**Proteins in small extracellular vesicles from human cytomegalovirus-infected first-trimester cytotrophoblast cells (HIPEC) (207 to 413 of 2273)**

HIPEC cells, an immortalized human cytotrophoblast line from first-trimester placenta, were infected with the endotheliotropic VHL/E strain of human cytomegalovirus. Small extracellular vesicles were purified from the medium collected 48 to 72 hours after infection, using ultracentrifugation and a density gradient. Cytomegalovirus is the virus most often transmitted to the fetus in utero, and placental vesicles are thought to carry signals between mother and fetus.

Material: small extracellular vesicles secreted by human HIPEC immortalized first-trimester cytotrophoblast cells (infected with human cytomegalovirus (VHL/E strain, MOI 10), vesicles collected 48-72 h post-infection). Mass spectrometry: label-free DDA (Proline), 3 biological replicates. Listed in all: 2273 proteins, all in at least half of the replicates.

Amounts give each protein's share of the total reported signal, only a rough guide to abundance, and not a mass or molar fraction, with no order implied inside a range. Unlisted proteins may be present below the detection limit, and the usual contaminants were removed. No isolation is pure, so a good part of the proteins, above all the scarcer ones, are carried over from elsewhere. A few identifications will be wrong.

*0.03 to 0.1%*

| gene | name | matched species |
| --- | --- | --- |
| ABCC1 | Multidrug resistance-associated protein 1 | Homo sapiens |
| ABCE1 | ATP-binding cassette sub-family E member 1 | Homo sapiens |
| ACSL4 | Long-chain-fatty-acid--CoA ligase 4 | Homo sapiens |
| ACTG1 | Actin, cytoplasmic 2 | Homo sapiens |
| ACTR2 | Actin-related protein 2 | Homo sapiens |
| AIFM2 | Apoptosis-inducing factor 2 | Homo sapiens |
| AKR1A1 | Aldo-keto reductase family 1 member A1 | Homo sapiens |
| ANXA8 | Annexin A8 | Homo sapiens |
| AP2A2 | AP-2 complex subunit alpha-2 | Homo sapiens |
| AP2M1 | AP-2 complex subunit mu | Homo sapiens |
| ARHGDIA | Rho GDP-dissociation inhibitor 1 | Homo sapiens |
| ARPC2 | Actin-related protein 2/3 complex subunit 2 | Homo sapiens |
| ARPC4 | Actin-related protein 2/3 complex subunit 4 | Homo sapiens |
| ATIC | Bifunctional purine biosynthesis protein ATIC | Homo sapiens |
| ATL3 | Atlastin-3 | Homo sapiens |
| ATP1B1 | Sodium/potassium-transporting ATPase subunit beta-1 | Homo sapiens |
| ATP2B1 | Plasma membrane calcium-transporting ATPase 1 | Homo sapiens |
| BAIAP2 | BAR/IMD domain-containing adapter protein 2 | Homo sapiens |
| BROX | BRO1 domain-containing protein BROX | Homo sapiens |
| CALM1 | Calmodulin-1 | Homo sapiens |
| CAND1 | Cullin-associated NEDD8-dissociated protein 1 | Homo sapiens |
| CAP1 | Adenylyl cyclase-associated protein 1 | Homo sapiens |
| CAPN2 | Calpain-2 catalytic subunit | Homo sapiens |
| CAPN5 | Calpain-5 | Homo sapiens |
| CASK | Peripheral plasma membrane protein CASK | Homo sapiens |
| CAVIN1 | Caveolae-associated protein 1 | Homo sapiens |
| CCDC47 | PAT complex subunit CCDC47 | Homo sapiens |
| CD2AP | CD2-associated protein | Homo sapiens |
| CDK1 | Cyclin-dependent kinase 1 | Homo sapiens |
| CHMP3 | Charged multivesicular body protein 3 | Homo sapiens |
| CHMP4A | Charged multivesicular body protein 4a | Homo sapiens |
| CKAP4 | Cytoskeleton-associated protein 4 | Homo sapiens |
| CLTA | Clathrin light chain A | Homo sapiens |
| COL6A1 | Collagen alpha-1(VI) chain | Homo sapiens |
| COPB1 | Coatomer subunit beta | Homo sapiens |
| COPB2 | Coatomer subunit beta' | Homo sapiens |
| COPG1 | Coatomer subunit gamma-1 | Homo sapiens |
| CORO1C | Coronin-1C | Homo sapiens |
| CSNK2A1 | Casein kinase II subunit alpha | Homo sapiens |
| CSPG4 | Chondroitin sulfate proteoglycan 4 | Homo sapiens |
| CSRP1 | Cysteine and glycine-rich protein 1 | Homo sapiens |
| CTNNB1 | Catenin beta-1 | Homo sapiens |
| CTNND1 | Catenin delta-1 | Homo sapiens |
| DARS1 | Aspartate--tRNA ligase, cytoplasmic | Homo sapiens |
| DDB1 | DNA damage-binding protein 1 | Homo sapiens |
| DDX1 | ATP-dependent RNA helicase DDX1 | Homo sapiens |
| DDX17 | Probable ATP-dependent RNA helicase DDX17 | Homo sapiens |
| DDX5 | Probable ATP-dependent RNA helicase DDX5 | Homo sapiens |
| DHX15 | ATP-dependent RNA helicase DHX15 | Homo sapiens |
| DIP2B | Disco-interacting protein 2 homolog B | Homo sapiens |
| DPYSL2 | Dihydropyrimidinase-related protein 2 | Homo sapiens |
| EEF1B2 | Elongation factor 1-beta | Homo sapiens |
| EEF1D | Elongation factor 1-delta | Homo sapiens |
| EFTUD2 | 116 kDa U5 small nuclear ribonucleoprotein component | Homo sapiens |
| EIF2S1 | Eukaryotic translation initiation factor 2 subunit 1 | Homo sapiens |
| EIF2S3 | Eukaryotic translation initiation factor 2 subunit 3 | Homo sapiens |
| EIF3A | Eukaryotic translation initiation factor 3 subunit A | Homo sapiens |
| EIF3C | Eukaryotic translation initiation factor 3 subunit C | Homo sapiens |
| EIF3E | Eukaryotic translation initiation factor 3 subunit E | Homo sapiens |
| EIF3I | Eukaryotic translation initiation factor 3 subunit I | Homo sapiens |
| EIF3L | Eukaryotic translation initiation factor 3 subunit L | Homo sapiens |
| EIF4A2 | Eukaryotic initiation factor 4A-II | Homo sapiens |
| ENO3 | Beta-enolase | Homo sapiens |
| EPB41L2 | Band 4.1-like protein 2 | Homo sapiens |
| EPRS1 | Bifunctional glutamate/proline--tRNA ligase | Homo sapiens |
| FASN | Fatty acid synthase | Homo sapiens |
| FKBP1A | Peptidyl-prolyl cis-trans isomerase FKBP1A | Homo sapiens |
| FKBP4 | Peptidyl-prolyl cis-trans isomerase FKBP4 | Homo sapiens |
| GJA1 | Gap junction alpha-1 protein | Homo sapiens |
| GNAI3 | Guanine nucleotide-binding protein G(i) subunit alpha-3 | Homo sapiens |
| GNB2 | Guanine nucleotide-binding protein G(I)/G(S)/G(T) subunit beta-2 | Homo sapiens |
| GRB2 | Growth factor receptor-bound protein 2 | Homo sapiens |
| H2BC4 | Histone H2B type 1-C/E/F/G/I | Homo sapiens |
| HNRNPAB | Heterogeneous nuclear ribonucleoprotein A/B | Homo sapiens |
| HNRNPC | Heterogeneous nuclear ribonucleoproteins C1/C2 | Homo sapiens |
| HNRNPM | Heterogeneous nuclear ribonucleoprotein M | Homo sapiens |
| HSPA9 | Stress-70 protein, mitochondrial | Homo sapiens |
| HSPB1 | Heat shock protein beta-1 | Homo sapiens |
| IGSF8 | Immunoglobulin superfamily member 8 | Homo sapiens |
| ILF2 | Interleukin enhancer-binding factor 2 | Homo sapiens |
| ILF3 | Interleukin enhancer-binding factor 3 | Homo sapiens |
| ILK | Scaffold protein ILK | Homo sapiens |
| IMPDH2 | Inosine-5'-monophosphate dehydrogenase 2 | Homo sapiens |
| IPO5 | Importin-5 | Homo sapiens |
| ITGA3 | Integrin alpha-3 | Homo sapiens |
| ITGA5 | Integrin alpha-5 | Homo sapiens |
| ITGA6 | Integrin alpha-6 | Homo sapiens |
| KIF5B | Kinesin-1 heavy chain | Homo sapiens |
| KPNA2 | Importin subunit alpha-1 | Homo sapiens |
| LDHA | L-lactate dehydrogenase A chain | Homo sapiens |
| MCM6 | DNA replication licensing factor MCM6 | Homo sapiens |
| MDH2 | Malate dehydrogenase, mitochondrial | Homo sapiens |
| MET | Hepatocyte growth factor receptor | Homo sapiens |
| MOV10 | Helicase MOV-10 | Homo sapiens |
| MPP6 | MAGUK p55 subfamily member 6 | Homo sapiens |
| MTHFD1 | C-1-tetrahydrofolate synthase, cytoplasmic | Homo sapiens |
| MVP | Major vault protein | Homo sapiens |
| NAP1L1 | Nucleosome assembly protein 1-like 1 | Homo sapiens |
| NCKAP1 | Nck-associated protein 1 | Homo sapiens |
| NPM1 | Nucleophosmin | Homo sapiens |
| NUDT21 | Cleavage and polyadenylation specificity factor subunit 5 | Homo sapiens |
| PCNA | Proliferating cell nuclear antigen | Homo sapiens |
| PDCD6 | Programmed cell death protein 6 | Homo sapiens |
| PHB2 | Prohibitin-2 | Homo sapiens |
| PLEC | Plectin | Homo sapiens |
| PLSCR3 | Phospholipid scramblase 3 | Homo sapiens |
| pp71 | tegument protein pp71 | Human betaherpesvirus 5 |
| PPA1 | Inorganic pyrophosphatase | Homo sapiens |
| PPIB | Peptidyl-prolyl cis-trans isomerase B | Homo sapiens |
| PPP2CA | Serine/threonine-protein phosphatase 2A catalytic subunit alpha isoform | Homo sapiens |
| PRDX6 | Peroxiredoxin-6 | Homo sapiens |
| PRMT1 | Protein arginine N-methyltransferase 1 | Homo sapiens |
| PSMA1 | Proteasome subunit alpha type-1 | Homo sapiens |
| PSMA3 | Proteasome subunit alpha type-3 | Homo sapiens |
| PSMA4 | Proteasome subunit alpha type-4 | Homo sapiens |
| PSMA5 | Proteasome subunit alpha type-5 | Homo sapiens |
| PSMA6 | Proteasome subunit alpha type-6 | Homo sapiens |
| PSMA7 | Proteasome subunit alpha type-7 | Homo sapiens |
| PSMC1 | 26S proteasome regulatory subunit 4 | Homo sapiens |
| PSMC2 | 26S proteasome regulatory subunit 7 | Homo sapiens |
| PSMC3 | 26S proteasome regulatory subunit 6A | Homo sapiens |
| PSMC4 | 26S proteasome regulatory subunit 6B | Homo sapiens |
| PSMC5 | 26S proteasome regulatory subunit 8 | Homo sapiens |
| PSMC6 | 26S proteasome regulatory subunit 10B | Homo sapiens |
| PSMD12 | 26S proteasome non-ATPase regulatory subunit 12 | Homo sapiens |
| PSMD13 | 26S proteasome non-ATPase regulatory subunit 13 | Homo sapiens |
| PSMD6 | 26S proteasome non-ATPase regulatory subunit 6 | Homo sapiens |
| PSMD7 | 26S proteasome non-ATPase regulatory subunit 7 | Homo sapiens |
| PTGES3 | Prostaglandin E synthase 3 | Homo sapiens |
| PTPN23 | Tyrosine-protein phosphatase non-receptor type 23 | Homo sapiens |
| RAB10 | Ras-related protein Rab-10 | Homo sapiens |
| RAB14 | Ras-related protein Rab-14 | Homo sapiens |
| RAB15 | Ras-related protein Rab-15 | Homo sapiens |
| RAB18 | Ras-related protein Rab-18 | Homo sapiens |
| RAB33B | Ras-related protein Rab-33B | Homo sapiens |
| RAB5C | Ras-related protein Rab-5C | Homo sapiens |
| RAD23B | UV excision repair protein RAD23 homolog B | Homo sapiens |
| RANBP1 | Ran-specific GTPase-activating protein | Homo sapiens |
| RAP1B | Ras-related protein Rap-1b | Homo sapiens |
| RHOA | Transforming protein RhoA | Homo sapiens |
| RHOG | Rho-related GTP-binding protein RhoG | Homo sapiens |
| RPL10A | Large ribosomal subunit protein uL1 | Homo sapiens |
| RPL11 | Large ribosomal subunit protein uL5 | Homo sapiens |
| RPL12 | Large ribosomal subunit protein uL11 | Homo sapiens |
| RPL13 | Large ribosomal subunit protein eL13 | Homo sapiens |
| RPL15 | Large ribosomal subunit protein eL15 | Homo sapiens |
| RPL17 | Large ribosomal subunit protein uL22 | Homo sapiens |
| RPL18A | Large ribosomal subunit protein eL20 | Homo sapiens |
| RPL21 | Large ribosomal subunit protein eL21 | Homo sapiens |
| RPL23 | Large ribosomal subunit protein uL14 | Homo sapiens |
| RPL24 | Large ribosomal subunit protein eL24 | Homo sapiens |
| RPL27 | Large ribosomal subunit protein eL27 | Homo sapiens |
| RPL27A | Large ribosomal subunit protein uL15 | Homo sapiens |
| RPL28 | Large ribosomal subunit protein eL28 | Homo sapiens |
| RPL35A | Large ribosomal subunit protein eL33 | Homo sapiens |
| RPL4 | Large ribosomal subunit protein uL4 | Homo sapiens |
| RPL5 | Large ribosomal subunit protein uL18 | Homo sapiens |
| RPL7 | Large ribosomal subunit protein uL30 | Homo sapiens |
| RPLP2 | Large ribosomal subunit protein P2 | Homo sapiens |
| RPS12 | Small ribosomal subunit protein eS12 | Homo sapiens |
| RPS14 | Small ribosomal subunit protein uS11 | Homo sapiens |
| RPS15A | Small ribosomal subunit protein uS8 | Homo sapiens |
| RPS18 | Small ribosomal subunit protein uS13 | Homo sapiens |
| RPS19 | Small ribosomal subunit protein eS19 | Homo sapiens |
| RPS2 | Small ribosomal subunit protein uS5 | Homo sapiens |
| RPS20 | Small ribosomal subunit protein uS10 | Homo sapiens |
| RPS25 | Small ribosomal subunit protein eS25 | Homo sapiens |
| RPS5 | Small ribosomal subunit protein uS7 | Homo sapiens |
| RPS6 | Small ribosomal subunit protein eS6 | Homo sapiens |
| RRM1 | Ribonucleoside-diphosphate reductase large subunit | Homo sapiens |
| RSU1 | Ras suppressor protein 1 | Homo sapiens |
| RTN3 | Reticulon-3 | Homo sapiens |
| RTN4 | Reticulon-4 | Homo sapiens |
| S100A11 | Protein S100-A11 | Homo sapiens |
| SEPTIN2 | Septin-2 | Homo sapiens |
| SEPTIN7 | Septin-7 | Homo sapiens |
| SET | Protein SET | Homo sapiens |
| SF3B3 | Splicing factor 3B subunit 3 | Homo sapiens |
| SFPQ | Splicing factor, proline- and glutamine-rich | Homo sapiens |
| SLC1A4 | Neutral amino acid transporter A | Homo sapiens |
| SLC2A1 | Solute carrier family 2, facilitated glucose transporter member 1 | Homo sapiens |
| SND1 | Staphylococcal nuclease domain-containing protein 1 | Homo sapiens |
| SNX18 | Sorting nexin-18 | Homo sapiens |
| SPTAN1 | Spectrin alpha chain, non-erythrocytic 1 | Homo sapiens |
| SPTBN1 | Spectrin beta chain, non-erythrocytic 1 | Homo sapiens |
| STRAP | Serine-threonine kinase receptor-associated protein | Homo sapiens |
| STX4 | Syntaxin-4 | Homo sapiens |
| TGM2 | Protein-glutamine gamma-glutamyltransferase 2 | Homo sapiens |
| TKT | Transketolase | Homo sapiens |
| TMED10 | Transmembrane emp24 domain-containing protein 10 | Homo sapiens |
| TRAP1 | Heat shock protein 75 kDa, mitochondrial | Homo sapiens |
| TRIM28 | Transcription intermediary factor 1-beta | Homo sapiens |
| TSPAN14 | Tetraspanin-14 | Homo sapiens |
| TUBA4B | Tubulin-like protein alpha-4B | Homo sapiens |
| TUBB4B | Tubulin beta-4B chain | Homo sapiens |
| TUBB6 | Tubulin beta-6 chain | Homo sapiens |
| UBA1 | Ubiquitin-like modifier-activating enzyme 1 | Homo sapiens |
| UBE2N | Ubiquitin-conjugating enzyme E2 N | Homo sapiens |
| USP5 | Ubiquitin carboxyl-terminal hydrolase 5 | Homo sapiens |
| VAT1 | Synaptic vesicle membrane protein VAT-1 homolog | Homo sapiens |
| VDAC1 | Non-selective voltage-gated ion channel VDAC1 | Homo sapiens |
| VDAC2 | Non-selective voltage-gated ion channel VDAC2 | Homo sapiens |
| VPS28 | Vacuolar protein sorting-associated protein 28 homolog | Homo sapiens |
| VPS4B | Vacuolar protein sorting-associated protein 4B | Homo sapiens |
| YWHAB | 14-3-3 protein beta/alpha | Homo sapiens |
| YWHAG | 14-3-3 protein gamma | Homo sapiens |
| YWHAQ | 14-3-3 protein theta | Homo sapiens |